## B3KXY9, cDNA FLJ46359 fis, clone TESTI4049786, highly similar to Hexokinase-1 (EC 2.7.1.1), Homo sapiens

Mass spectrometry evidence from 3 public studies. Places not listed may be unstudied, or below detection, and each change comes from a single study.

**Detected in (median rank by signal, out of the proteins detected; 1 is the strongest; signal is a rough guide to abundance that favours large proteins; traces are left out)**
  craniopharyngioma	#73 of 5300 (1 study)
  coronary artery smooth muscle cells	#280 of 3800 (1 study)
  T2 cells	#1000 of 4700 (1 study)